Effect of 2-day flooding on root and hypocotyl proteins of soybean cultivar Enrei seedlings [1-273 of 821]

Two-day-old seedlings of the soybean cultivar Enrei were submerged for 2 days and compared with seedlings of the same age that were not flooded. Roots with the hypocotyl attached were analysed. Flooding cuts oxygen supply to the roots, forcing a shift from respiration to ethanolic fermentation, and strongly restricts growth in this cultivar.

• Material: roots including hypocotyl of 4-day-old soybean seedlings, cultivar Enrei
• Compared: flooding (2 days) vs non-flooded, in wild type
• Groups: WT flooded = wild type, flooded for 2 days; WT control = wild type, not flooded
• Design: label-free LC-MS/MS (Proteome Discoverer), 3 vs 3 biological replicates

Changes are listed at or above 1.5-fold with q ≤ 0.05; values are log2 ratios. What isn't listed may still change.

Of 5497 proteins tested, 404 were higher and 417 lower in “WT flooded” than in “WT control”.

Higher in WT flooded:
{"gene": "pgip1", "protein_name": "Polygalacturonase inhibiting protein", "log2_fold_change": "+10.2"}
{"gene": "LOC100783318", "protein_name": "Alcohol dehydrogenase 1", "log2_fold_change": "+7.9"}
{"gene": "HB2", "protein_name": "Anaerobic nitrite reductase Hb2", "log2_fold_change": "+7.9"}
{"gene": "LOC100797544", "protein_name": "Lectin_legB domain-containing protein", "log2_fold_change": "+6.5"}
{"gene": "LOC100814721", "protein_name": "Rhamnogalacturonan endolyase", "log2_fold_change": "+6.2"}
{"gene": "GLYMA_07G096000", "protein_name": "non-specific serine/threonine protein kinase", "log2_fold_change": "+5.4"}
{"gene": "LOC121175278", "protein_name": "LRRNT_2 domain-containing protein", "log2_fold_change": "+5.4"}
{"gene": "LOC100794816", "protein_name": "Fe2OG dioxygenase domain-containing protein", "log2_fold_change": "+5.0"}
{"gene": "LOC100814871", "protein_name": "DUF3700 domain-containing protein", "log2_fold_change": "+4.3"}
{"gene": "LOC100803436", "protein_name": "Rhodanese domain-containing protein", "log2_fold_change": "+4.0"}
{"gene": "LOC100805255", "protein_name": "CCT-alpha", "log2_fold_change": "+3.9"}
{"gene": "LOC100777451", "protein_name": "WD repeat-containing protein 55", "log2_fold_change": "+3.8"}
{"gene": "LOC547601", "protein_name": "DUF3700 domain-containing protein", "log2_fold_change": "+3.7"}
{"gene": "LOC100780697", "protein_name": "DUF3700 domain-containing protein", "log2_fold_change": "+3.7"}
{"gene": "LOC100800668", "protein_name": "PKS_ER domain-containing protein", "log2_fold_change": "+3.4"}
{"gene": "LOC100789796", "protein_name": "Arf-GAP domain-containing protein", "log2_fold_change": "+3.3"}
{"gene": "C6TCK6", "protein_name": "REF/SRPP-like protein", "log2_fold_change": "+3.2"}
{"gene": "LOC100820620", "protein_name": "Peroxidase", "log2_fold_change": "+3.2"}
{"gene": "MAT1", "protein_name": "Maturation protein", "log2_fold_change": "+3.2"}
{"gene": "CG-1", "protein_name": "Beta-conglycinin alpha' subunit", "log2_fold_change": "+3.0"}
{"gene": "GLYMA_14G211300", "protein_name": "Usp domain-containing protein", "log2_fold_change": "+3.0"}
{"gene": "GLYMA_14G055200", "protein_name": "Ataxin-2 C-terminal domain-containing protein", "log2_fold_change": "+2.9"}
{"gene": "PM24", "protein_name": "Seed maturation protein PM24", "log2_fold_change": "+2.9"}
{"gene": "A0A024BT07", "protein_name": "Acyl-[acyl-carrier-protein] desaturase", "log2_fold_change": "+2.9"}
{"gene": "gGmpm9", "protein_name": "Maturation protein", "log2_fold_change": "+2.8"}
{"gene": "GLYMA_04G240800", "protein_name": "Alcohol dehydrogenase 1", "log2_fold_change": "+2.8"}
{"gene": "LOC100807221", "protein_name": "Peptidase A1 domain-containing protein", "log2_fold_change": "+2.6"}
{"gene": "LOC100805704", "protein_name": "1-acylglycerol-3-phosphate O-acyltransferase", "log2_fold_change": "+2.6"}
{"gene": "LOC100818156", "protein_name": "CBS domain-containing protein", "log2_fold_change": "+2.5"}
{"gene": "LOC100787315", "protein_name": "Pyruvate decarboxylase", "log2_fold_change": "+2.5"}
{"gene": "LOC100527260", "protein_name": "Uncharacterized protein", "log2_fold_change": "+2.5"}
{"gene": "HIR1", "protein_name": "PHB domain-containing protein", "log2_fold_change": "+2.5"}
{"gene": "pGmPM18", "protein_name": "35 kDa seed maturation protein", "log2_fold_change": "+2.5"}
{"gene": "LOC100809706", "protein_name": "Peptidase A1 domain-containing protein", "log2_fold_change": "+2.4"}
{"gene": "LOC100819711", "protein_name": "Uncharacterized protein", "log2_fold_change": "+2.4"}
{"gene": "GLYMA_17G015400", "protein_name": "Cytochrome P450 77A3", "log2_fold_change": "+2.4"}
{"gene": "FG3", "protein_name": "UDP-glycosyltransferase 79B30", "log2_fold_change": "+2.3"}
{"gene": "C6TB96", "protein_name": "Uncharacterized protein", "log2_fold_change": "+2.3"}
{"gene": "LOC100787992", "protein_name": "26S proteasome regulatory subunit RPN11", "log2_fold_change": "+2.2"}
{"gene": "LOC100817128", "protein_name": "Uncharacterized protein", "log2_fold_change": "+2.2"}
{"gene": "GLYMA_10G014900", "protein_name": "CTP synthase", "log2_fold_change": "+2.2"}
{"gene": "LOC100785689", "protein_name": "CBS domain-containing protein", "log2_fold_change": "+2.2"}
{"gene": "LOC100798134", "protein_name": "Glucose-6-phosphate isomerase", "log2_fold_change": "+2.2"}
{"gene": "LOC100785795", "protein_name": "Altered inheritance of mitochondria protein 32", "log2_fold_change": "+2.1"}
{"gene": "LOC100788118", "protein_name": "Plant intracellular Ras-group-related LRR protein 6", "log2_fold_change": "+2.1"}
{"gene": "PM39", "protein_name": "Low-temperature-induced 65 kDa protein", "log2_fold_change": "+2.1"}
{"gene": "GLYMA_15G073200", "protein_name": "Stress-related protein", "log2_fold_change": "+2.1"}
{"gene": "LOC100776273", "protein_name": "Uncharacterized protein", "log2_fold_change": "+2.0"}
{"gene": "GLYMA_09G206500", "protein_name": "RBR-type E3 ubiquitin transferase", "log2_fold_change": "+2.0"}
{"gene": "LOC100811003", "protein_name": "Heat shock 70 kDa protein, mitochondrial", "log2_fold_change": "+2.0"}
{"gene": "GLYMA_02G028400", "protein_name": "Uncharacterized protein", "log2_fold_change": "+2.0"}
{"gene": "LOC100785514", "protein_name": "Fe2OG dioxygenase domain-containing protein", "log2_fold_change": "+2.0"}
{"gene": "LOC100818149", "protein_name": "Selenoprotein H", "log2_fold_change": "+2.0"}
{"gene": "LOC100782006", "protein_name": "Importin N-terminal domain-containing protein", "log2_fold_change": "+2.0"}
{"gene": "ALDH11A3", "protein_name": "Aldedh domain-containing protein", "log2_fold_change": "+2.0"}
{"gene": "P04670", "protein_name": "Uricase-2 isozyme 1", "log2_fold_change": "+1.9"}
{"gene": "LOC100794184", "protein_name": "Uncharacterized protein", "log2_fold_change": "+1.9"}
{"gene": "LOC100776293", "protein_name": "Chorismate synthase", "log2_fold_change": "+1.9"}
{"gene": "LOC100813040", "protein_name": "TPR_REGION domain-containing protein", "log2_fold_change": "+1.9"}
{"gene": "LOC100527357", "protein_name": "Usp domain-containing protein", "log2_fold_change": "+1.9"}
{"gene": "LOC100817413", "protein_name": "THO complex subunit 2", "log2_fold_change": "+1.9"}
{"gene": "LOC100305594", "protein_name": "Usp domain-containing protein", "log2_fold_change": "+1.8"}
{"gene": "C6SVM2", "protein_name": "Dehydrin", "log2_fold_change": "+1.8"}
{"gene": "C6TNN5", "protein_name": "ZnMc domain-containing protein", "log2_fold_change": "+1.7"}
{"gene": "GLYMA_10G176400", "protein_name": "SHSP domain-containing protein", "log2_fold_change": "+1.7"}
{"gene": "LOC100799026", "protein_name": "60S ribosomal export protein NMD3", "log2_fold_change": "+1.7"}
{"gene": "LOC100804847", "protein_name": "Subtilisin-like protease", "log2_fold_change": "+1.7"}
{"gene": "LOC100803925", "protein_name": "Phosphopyruvate hydratase", "log2_fold_change": "+1.7"}
{"gene": "LOC100815152", "protein_name": "AP-1 complex subunit gamma", "log2_fold_change": "+1.7"}
{"gene": "LOC100786356", "protein_name": "Uncharacterized protein", "log2_fold_change": "+1.7"}
{"gene": "C6K8D1", "protein_name": "Seed biotinylated protein 68 kDa isoform", "log2_fold_change": "+1.7"}
{"gene": "LOC100527204", "protein_name": "WD_REPEATS_REGION domain-containing protein", "log2_fold_change": "+1.7"}
{"gene": "GLYMA_12G088300", "protein_name": "Poly [ADP-ribose] polymerase", "log2_fold_change": "+1.7"}
{"gene": "GLYMA_05G003500", "protein_name": "BIG2 domain-containing protein", "log2_fold_change": "+1.6"}
{"gene": "LOC100527768", "protein_name": "Histone H2A", "log2_fold_change": "+1.6"}
{"gene": "LOC100810477", "protein_name": "GYF domain-containing protein", "log2_fold_change": "+1.6"}
{"gene": "Q8RVH5", "protein_name": "Basic 7S globulin 2", "log2_fold_change": "+1.6"}
{"gene": "GLYMA_01G209400", "protein_name": "40S ribosomal protein S30", "log2_fold_change": "+1.6"}
{"gene": "LOC100793371", "protein_name": "Sucrose synthase", "log2_fold_change": "+1.6"}
{"gene": "LOC100809553", "protein_name": "Pyruvate decarboxylase", "log2_fold_change": "+1.6"}
{"gene": "LOC100778112", "protein_name": "50S ribosomal protein L9, chloroplastic", "log2_fold_change": "+1.6"}

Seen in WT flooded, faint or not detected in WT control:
{"id": "MMP2", "name": "ZnMc domain-containing protein", "replicates_detected": "3/3"}
{"id": "C6T390", "name": "Uncharacterized protein", "replicates_detected": "3/3"}
{"id": "LOC100776296", "name": "Expansin-like B1", "replicates_detected": "3/3"}
{"id": "LOC100812548", "name": "H(+)-exporting diphosphatase", "replicates_detected": "3/3"}
{"id": "LOC100818880", "name": "Ribosomal protein L19", "replicates_detected": "3/3"}
{"id": "LOC100811654", "name": "60S ribosomal protein L12", "replicates_detected": "3/3"}
{"id": "pgip2", "name": "Polygalacturonase inhibiting protein", "replicates_detected": "3/3"}
{"id": "GLYMA_11G149900", "name": "Ataxin-2 C-terminal domain-containing protein", "replicates_detected": "3/3"}
{"id": "LOC100789106", "name": "Uncharacterized protein", "replicates_detected": "3/3"}
{"id": "C6T9K9", "name": "Elongation factor Tu", "replicates_detected": "3/3"}
{"id": "C6TDV4", "name": "LRRNT_2 domain-containing protein", "replicates_detected": "3/3"}
{"id": "LOC100792095", "name": "Uncharacterized protein", "replicates_detected": "3/3"}
{"id": "GLYMA_05G182100", "name": "Uncharacterized protein", "replicates_detected": "3/3"}
{"id": "LOC100820292", "name": "Early nodulin-93-like", "replicates_detected": "3/3"}
{"id": "LOC100787358", "name": "Peptidase A1 domain-containing protein", "replicates_detected": "3/3"}
{"id": "LOC100812268", "name": "Miraculin", "replicates_detected": "3/3"}
{"id": "LOC100795228", "name": "UVR domain-containing protein", "replicates_detected": "3/3"}
{"id": "LOC100801440", "name": "Low-temperature-induced 65 kDa protein", "replicates_detected": "3/3"}
{"id": "LOC100306174", "name": "60S ribosomal protein L18a", "replicates_detected": "3/3"}
{"id": "LOC100820623", "name": "Methyltransferase", "replicates_detected": "3/3"}
{"id": "LOC100808939", "name": "Acetate--CoA ligase", "replicates_detected": "3/3"}
{"id": "LOC100786658", "name": "Xanthoxin dehydrogenase", "replicates_detected": "3/3"}
{"id": "LOC100777260", "name": "EF-hand domain-containing protein", "replicates_detected": "3/3"}
{"id": "LOC100779615", "name": "ABC transporter domain-containing protein", "replicates_detected": "3/3"}
{"id": "Q948X9", "name": "Beta-conglycinin alpha-subunit", "replicates_detected": "3/3"}
{"id": "LOC100791370", "name": "VWFA domain-containing protein", "replicates_detected": "3/3"}
{"id": "GLYMA_11G114000", "name": "Nascent polypeptide-associated complex subunit beta", "replicates_detected": "3/3"}
{"id": "LOC100796281", "name": "AB hydrolase-1 domain-containing protein", "replicates_detected": "3/3"}
{"id": "GLYMA_05G047700", "name": "CBS domain-containing protein", "replicates_detected": "3/3"}
{"id": "C6TKX3", "name": "Vesicle-associated membrane protein 727", "replicates_detected": "3/3"}
{"id": "LOC100798346", "name": "Dynamin GTPase", "replicates_detected": "3/3"}
{"id": "C6TDA6", "name": "Protein kinase domain-containing protein", "replicates_detected": "3/3"}
{"id": "C6TKW5", "name": "MHD domain-containing protein", "replicates_detected": "3/3"}
{"id": "LOC100803620", "name": "Bifunctional fucokinase/fucose pyrophosphorylase", "replicates_detected": "3/3"}
{"id": "LOC100499883", "name": "Ribosomal protein L19", "replicates_detected": "3/3"}
{"id": "C6TIP6", "name": "AAA+ ATPase domain-containing protein", "replicates_detected": "3/3"}
{"id": "GLYMA_07G206200", "name": "Mitogen-activated protein kinase", "replicates_detected": "3/3"}
{"id": "C6TEY7", "name": "Ubiquitin thioesterase", "replicates_detected": "3/3"}
{"id": "LOC100820548", "name": "Small ribosomal subunit protein bS18c", "replicates_detected": "3/3"}
{"id": "LOC100812980", "name": "Exocyst subunit Exo70 family protein", "replicates_detected": "3/3"}
{"id": "LOC100807527", "name": "Sucrose-phosphate synthase", "replicates_detected": "3/3"}
{"id": "LOC100775526", "name": "WD_REPEATS_REGION domain-containing protein", "replicates_detected": "3/3"}
{"id": "LOC100816734", "name": "Ribosomal protein L19", "replicates_detected": "3/3"}
{"id": "LOC100792620", "name": "Amino_oxidase domain-containing protein", "replicates_detected": "3/3"}
{"id": "LOC100778340", "name": "Xyloglucan endotransglucosylase/hydrolase", "replicates_detected": "3/3"}
{"id": "GLYMA_09G068000", "name": "Uncharacterized protein", "replicates_detected": "3/3"}
{"id": "LOC100785008", "name": "Uncharacterized protein", "replicates_detected": "3/3"}
{"id": "LOC100786329", "name": "Bifunctional dihydrofolate reductase-thymidylate synthase", "replicates_detected": "3/3"}
{"id": "GLYMA_13G232600", "name": "Nudix hydrolase domain-containing protein", "replicates_detected": "3/3"}
{"id": "LOC100791423", "name": "SUI1 domain-containing protein", "replicates_detected": "3/3"}
{"id": "LOC106795490", "name": "BED-type domain-containing protein", "replicates_detected": "3/3"}
{"id": "LOC100810420", "name": "Symplekin C-terminal domain-containing protein", "replicates_detected": "3/3"}
{"id": "LOC100778129", "name": "CUE domain-containing protein", "replicates_detected": "3/3"}
{"id": "LOC100817254", "name": "Arf-GAP domain-containing protein", "replicates_detected": "3/3"}
{"id": "GLYMA_18G146600", "name": "Kinesin motor domain-containing protein", "replicates_detected": "3/3"}
{"id": "LOC100779051", "name": "Early nodulin-93-like", "replicates_detected": "3/3"}
{"id": "LOC100527259", "name": "Cytochrome b561 domain-containing protein", "replicates_detected": "3/3"}
{"id": "LOC100795746", "name": "MIF4G domain-containing protein", "replicates_detected": "3/3"}
{"id": "CG-alpha-1", "name": "Beta-conglycinin alpha subunit", "replicates_detected": "3/3"}
{"id": "LOC100796980", "name": "Uncharacterized protein", "replicates_detected": "3/3"}
{"id": "GLYMA_06G082700", "name": "Uncharacterized protein", "replicates_detected": "3/3"}
{"id": "LOC100778607", "name": "Anaphase-promoting complex subunit 1", "replicates_detected": "3/3"}
{"id": "LOC100797261", "name": "Splicing factor 3A subunit 1", "replicates_detected": "3/3"}
{"id": "LOC100306259", "name": "Uncharacterized protein", "replicates_detected": "3/3"}
{"id": "LOC100785163", "name": "Serine decarboxylase", "replicates_detected": "3/3"}

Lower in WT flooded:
{"gene": "GLYMA_11G119500", "protein_name": "MFS domain-containing protein", "log2_fold_change": -7.1}
{"gene": "LOC100796818", "protein_name": "Peptidase A1 domain-containing protein", "log2_fold_change": -4.5}
{"gene": "GLYMA_15G186100", "protein_name": "CMP/dCMP-type deaminase domain-containing protein", "log2_fold_change": -4.3}
{"gene": "LOC100799654", "protein_name": "Subtilisin-like protease", "log2_fold_change": -4.1}
{"gene": "LOC100795809", "protein_name": "Cellulose synthase", "log2_fold_change": -4.1}
{"gene": "LOC100818799", "protein_name": "3-ketoacyl-CoA synthase", "log2_fold_change": -4.1}
{"gene": "LOC100791365", "protein_name": "ABC transporter domain-containing protein", "log2_fold_change": -4.1}
{"gene": "LOC100802752", "protein_name": "glucomannan 4-beta-mannosyltransferase", "log2_fold_change": -3.9}
{"gene": "GLYMA_17G254900", "protein_name": "Cysteine proteinase", "log2_fold_change": -3.9}
{"gene": "C6TKJ2", "protein_name": "Xyloglucan endotransglucosylase/hydrolase", "log2_fold_change": -3.9}
{"gene": "LOC100796864", "protein_name": "C2 domain-containing protein", "log2_fold_change": -3.7}
{"gene": "LOC100787350", "protein_name": "ThiC-associated domain-containing protein", "log2_fold_change": -3.7}
{"gene": "GLYMA_13G145000", "protein_name": "Phenylalanine ammonia-lyase", "log2_fold_change": -3.6}
{"gene": "LOC102662136", "protein_name": "Dentin sialophosphoprotein-like", "log2_fold_change": -3.5}
{"gene": "LOC100820194", "protein_name": "Uncharacterized protein", "log2_fold_change": -3.5}
{"gene": "LOC100810341", "protein_name": "NAD(P)-bd_dom domain-containing protein", "log2_fold_change": -3.5}
{"gene": "LOC100793808", "protein_name": "Subtilisin-like protease", "log2_fold_change": -3.4}
{"gene": "LOC100813136", "protein_name": "Hydroxyproline O-arabinosyltransferase-like domain-containing protein", "log2_fold_change": -3.2}
{"gene": "LOC100791645", "protein_name": "glucomannan 4-beta-mannosyltransferase", "log2_fold_change": -3.2}
{"gene": "LOC100797124", "protein_name": "ABC transporter B family member 19", "log2_fold_change": -3.1}
{"gene": "GLYMA_14G177600", "protein_name": "Phytocyanin domain-containing protein", "log2_fold_change": -3.1}
{"gene": "C6TD22", "protein_name": "Glyco_hydro_19_cat domain-containing protein", "log2_fold_change": -3.0}
{"gene": "PAL2", "protein_name": "Phenylalanine ammonia-lyase", "log2_fold_change": -3.0}
{"gene": "LOC100802287", "protein_name": "(1->3)-beta-glucan endohydrolase", "log2_fold_change": -2.8}
{"gene": "LOC100780618", "protein_name": "ABC transporter B family member 19", "log2_fold_change": -2.7}
{"gene": "LOC100819691", "protein_name": "Lipase_GDSL domain-containing protein", "log2_fold_change": -2.7}
{"gene": "LOC100795330", "protein_name": "Peroxisomal adenine nucleotide carrier 1", "log2_fold_change": -2.6}
{"gene": "LOC100818121", "protein_name": "LEA_2 domain-containing protein", "log2_fold_change": -2.6}
{"gene": "LOC100793289", "protein_name": "Endoglucanase", "log2_fold_change": -2.6}
{"gene": "odc1", "protein_name": "Ornithine decarboxylase", "log2_fold_change": -2.6}
{"gene": "LOC100793231", "protein_name": "Glutamate dehydrogenase", "log2_fold_change": -2.6}
{"gene": "LOC100527026", "protein_name": "Omega-hydroxypalmitate O-feruloyl transferase", "log2_fold_change": -2.6}
{"gene": "LOC100808683", "protein_name": "Glyco_hydro_19_cat domain-containing protein", "log2_fold_change": -2.6}
{"gene": "LOC100808863", "protein_name": "Cytochrome b561 and DOMON domain-containing protein", "log2_fold_change": -2.5}
{"gene": "LOC100527283", "protein_name": "Glutathione peroxidase", "log2_fold_change": -2.5}
{"gene": "LOC100791675", "protein_name": "Legumain prodomain domain-containing protein", "log2_fold_change": -2.4}
{"gene": "LOC100791643", "protein_name": "FAS1 domain-containing protein", "log2_fold_change": -2.4}
{"gene": "LOC100790599", "protein_name": "FAS1 domain-containing protein", "log2_fold_change": -2.4}
{"gene": "LOC100808736", "protein_name": "Methionine gamma lyase 1", "log2_fold_change": -2.4}
{"gene": "Prx2b", "protein_name": "Peroxidase", "log2_fold_change": -2.3}
{"gene": "LOC100809450", "protein_name": "CRAL-TRIO domain-containing protein", "log2_fold_change": -2.3}
{"gene": "LOC100818575", "protein_name": "FAS1 domain-containing protein", "log2_fold_change": -2.3}
{"gene": "PEPC4", "protein_name": "Phosphoenolpyruvate carboxylase", "log2_fold_change": -2.3}
{"gene": "LOC100811200", "protein_name": "t-SNARE coiled-coil homology domain-containing protein", "log2_fold_change": -2.2}
{"gene": "GLYMA_10G046100", "protein_name": "Pectate lyase", "log2_fold_change": -2.2}
{"gene": "LOC100813414", "protein_name": "Lipase_GDSL domain-containing protein", "log2_fold_change": -2.2}
{"gene": "GLYMA_09G018500", "protein_name": "Endoglucanase", "log2_fold_change": -2.2}
{"gene": "PHR3", "protein_name": "HTH myb-type domain-containing protein", "log2_fold_change": -2.2}
{"gene": "GLYMA_19G106800", "protein_name": "Glyceraldehyde-3-phosphate dehydrogenase", "log2_fold_change": -2.1}
{"gene": "C6TL20", "protein_name": "Lipase_GDSL domain-containing protein", "log2_fold_change": -2.1}
{"gene": "LOC100812919", "protein_name": "NAB domain-containing protein", "log2_fold_change": -2.1}
{"gene": "A0A024FRX1", "protein_name": "Glycosyltransferase", "log2_fold_change": -2.1}
{"gene": "LOC100815496", "protein_name": "zinc_ribbon_10 domain-containing protein", "log2_fold_change": -2.1}
{"gene": "LOC100820475", "protein_name": "Uncharacterized protein", "log2_fold_change": -2.1}
{"gene": "LOC100792747", "protein_name": "Epimerase domain-containing protein", "log2_fold_change": -2.1}
{"gene": "LOC100306522", "protein_name": "Phytocyanin domain-containing protein", "log2_fold_change": -2.1}
{"gene": "LOC100798264", "protein_name": "Uncharacterized protein", "log2_fold_change": -2.0}
{"gene": "LOC100812743", "protein_name": "Uncharacterized protein", "log2_fold_change": -2.0}
{"gene": "LOC100802768", "protein_name": "Protein kinase domain-containing protein", "log2_fold_change": -2.0}
{"gene": "4CL1", "protein_name": "4-coumarate:coenzyme A ligase", "log2_fold_change": -2.0}
{"gene": "C6TNZ5", "protein_name": "Aspergillus nuclease S(1)", "log2_fold_change": -2.0}
{"gene": "GLYMA_11G061000", "protein_name": "SHNi-TPR domain-containing protein", "log2_fold_change": -2.0}
{"gene": "LOC100811080", "protein_name": "Cytochrome P450 98A2", "log2_fold_change": -2.0}
{"gene": "LOC100813856", "protein_name": "SAM-dependent MTase RsmB/NOP-type domain-containing protein", "log2_fold_change": -2.0}
{"gene": "GLYMA_11G106400", "protein_name": "Peptidyl-prolyl cis-trans isomerase", "log2_fold_change": -2.0}
{"gene": "GLYMA_04G160100", "protein_name": "COBRA-like protein", "log2_fold_change": -1.9}
{"gene": "GLYMA_01G093900", "protein_name": "Importin N-terminal domain-containing protein", "log2_fold_change": -1.9}
{"gene": "GLYMA_10G017500", "protein_name": "DUF538 domain-containing protein", "log2_fold_change": -1.9}
{"gene": "CYP83E8", "protein_name": "Cytochrome P450 monooxygenase CYP83E8", "log2_fold_change": -1.9}
{"gene": "LOC100788910", "protein_name": "RanBD1 domain-containing protein", "log2_fold_change": -1.9}
{"gene": "LOC100803941", "protein_name": "Uncharacterized protein", "log2_fold_change": -1.9}
{"gene": "GLYMA_18G057900", "protein_name": "Epimerase domain-containing protein", "log2_fold_change": -1.9}
{"gene": "LOC100786652", "protein_name": "Late embryogenesis abundant protein LEA-2 subgroup domain-containing protein", "log2_fold_change": -1.8}
{"gene": "LOC100780358", "protein_name": "BAHD acyltransferase DCR", "log2_fold_change": -1.8}
{"gene": "C6TM76", "protein_name": "DUF1279 domain-containing protein", "log2_fold_change": -1.8}
{"gene": "GLYMA_16G008600", "protein_name": "Flavonoid 3'-monooxygenase", "log2_fold_change": -1.8}
{"gene": "LOC100787842", "protein_name": "AUGMIN subunit 7", "log2_fold_change": -1.7}
{"gene": "GLYMA_10G242600", "protein_name": "Sulfate adenylyltransferase", "log2_fold_change": -1.7}
{"gene": "LOC100815288", "protein_name": "Fe2OG dioxygenase domain-containing protein", "log2_fold_change": -1.7}
{"gene": "LOC100798193", "protein_name": "Cellulose synthase", "log2_fold_change": -1.7}
{"gene": "LOC100813706", "protein_name": "FAD-binding PCMH-type domain-containing protein", "log2_fold_change": -1.7}
{"gene": "LOC100778716", "protein_name": "Cysteine proteinase", "log2_fold_change": -1.7}

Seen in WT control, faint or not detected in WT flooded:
{"gene": "GLYMA_18G021000", "name": "alanine--glyoxylate transaminase", "replicates_detected": "3/3"}
{"gene": "GLYMA_19G182300", "name": "Phenylalanine ammonia-lyase", "replicates_detected": "3/3"}
{"gene": "LOC100779679", "name": "Enoyl-[acyl-carrier-protein] reductase [NADH], chloroplastic", "replicates_detected": "3/3"}
{"gene": "LOC100306590", "name": "Glutathione peroxidase", "replicates_detected": "3/3"}
{"gene": "LOC100802805", "name": "Eukaryotic translation initiation factor 3 subunit D", "replicates_detected": "3/3"}
{"gene": "odc2", "name": "Ornithine decarboxylase", "replicates_detected": "3/3"}
{"gene": "GLYMA_03G181600", "name": "Phenylalanine ammonia-lyase", "replicates_detected": "3/3"}
{"gene": "LOC100794038", "name": "t-SNARE coiled-coil homology domain-containing protein", "replicates_detected": "3/3"}
{"gene": "LOC100781421", "name": "Phospholipid-transporting ATPase", "replicates_detected": "3/3"}
{"gene": "GLYMA_06G176900", "name": "Elongation factor Tu", "replicates_detected": "3/3"}
{"gene": "LOC100791303", "name": "ATP-dependent Clp protease proteolytic subunit", "replicates_detected": "3/3"}
{"gene": "LOC100791245", "name": "Peptidase A1 domain-containing protein", "replicates_detected": "3/3"}
{"gene": "GLYMA_03G144500", "name": "Uncharacterized protein", "replicates_detected": "3/3"}
{"gene": "LOC100810418", "name": "Uncharacterized protein", "replicates_detected": "3/3"}
{"gene": "LOC100788150", "name": "Vesicle-fusing ATPase", "replicates_detected": "3/3"}
{"gene": "LOC102668807", "name": "Lipase_GDSL domain-containing protein", "replicates_detected": "3/3"}
{"gene": "LOC100815584", "name": "5'-nucleotidase", "replicates_detected": "3/3"}
{"gene": "LOC100819760", "name": "Ubiquitin-like modifier-activating enzyme 5", "replicates_detected": "3/3"}
{"gene": "GLYMA_20G192200", "name": "Malate dehydrogenase", "replicates_detected": "3/3"}
{"gene": "LOC100815887", "name": "3-ketoacyl-CoA synthase", "replicates_detected": "3/3"}
{"gene": "LOC100794098", "name": "AAA domain-containing protein", "replicates_detected": "3/3"}
{"gene": "LOC100781996", "name": "Cellulose synthase", "replicates_detected": "3/3"}
{"gene": "LOC100802339", "name": "Equilibrative nucleoside transporter 1", "replicates_detected": "3/3"}
{"gene": "LOC100794221", "name": "Glycosyltransferase", "replicates_detected": "3/3"}
{"gene": "WBb98N11.19", "name": "WBb98N11.19 protein", "replicates_detected": "3/3"}
{"gene": "LOC100527890", "name": "PH domain-containing protein", "replicates_detected": "3/3"}
{"gene": "LOC100816315", "name": "UDP-arabinopyranose mutase", "replicates_detected": "3/3"}
{"gene": "GLYMA_19G126000", "name": "Uncharacterized protein", "replicates_detected": "3/3"}
{"gene": "C6TEQ7", "name": "Lipase_GDSL domain-containing protein", "replicates_detected": "3/3"}
{"gene": "LOC100812377", "name": "AIR carboxylase", "replicates_detected": "3/3"}
{"gene": "GLYMA_08G230600", "name": "BURP domain-containing protein", "replicates_detected": "3/3"}
{"gene": "C6TK45", "name": "Uncharacterized protein", "replicates_detected": "3/3"}
{"gene": "GLYMA_15G106000", "name": "Beta-glucosidase", "replicates_detected": "3/3"}
{"gene": "LOC100807606", "name": "GBF-interacting protein 1 N-terminal domain-containing protein", "replicates_detected": "3/3"}
{"gene": "LOC100775898", "name": "Pectinesterase", "replicates_detected": "3/3"}
{"gene": "LOC100499899", "name": "UBC core domain-containing protein", "replicates_detected": "3/3"}
{"gene": "LOC100785240", "name": "PMR5N domain-containing protein", "replicates_detected": "3/3"}
{"gene": "LOC100784318", "name": "Legumain prodomain domain-containing protein", "replicates_detected": "3/3"}
{"gene": "LOC100807448", "name": "Ferulate 5-hydroxylase", "replicates_detected": "3/3"}
{"gene": "LOC100786478", "name": "ThiC-associated domain-containing protein", "replicates_detected": "3/3"}
{"gene": "GLYMA_17G260100", "name": "PKS_ER domain-containing protein", "replicates_detected": "3/3"}
{"gene": "LOC100784873", "name": "Protein kinase domain-containing protein", "replicates_detected": "3/3"}
{"gene": "C6TN54", "name": "Uncharacterized protein", "replicates_detected": "3/3"}
{"gene": "LOC100796614", "name": "ATP-dependent 6-phosphofructokinase", "replicates_detected": "3/3"}
{"gene": "LOC100819389", "name": "Non-specific serine/threonine protein kinase", "replicates_detected": "3/3"}

Hypoxia markers rise steeply: alcohol dehydrogenase 1 about 240-fold and the nitrite-reducing hemoglobin Hb2 about 230-fold. Proteins for cell wall building and expansion fall, among them cellulose synthase, glucomannan mannosyltransferases, xyloglucan endotransglucosylase and phenylalanine ammonia-lyase, which fits the growth arrest. Several seed maturation proteins and the beta-conglycinin alpha' subunit are higher after flooding; these are typical seed proteins, and their rise may partly reflect carry-over from the seed.